**Xenopus tropicalis Eukaryotic translation initiation factor 2 subunit 1 (eif2s1) [A0A6I8S2I9]**

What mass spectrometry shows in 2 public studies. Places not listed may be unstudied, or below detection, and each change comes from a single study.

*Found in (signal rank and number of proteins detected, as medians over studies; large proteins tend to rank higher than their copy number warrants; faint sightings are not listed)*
• toe tip with claw; no. 430 of 2100 (1 study)
• embryo; no. 420 of 1900 (1 study)
• toe tip; no. 600 of 2300 (1 study)
• back skin; no. 580 of 2100 (1 study)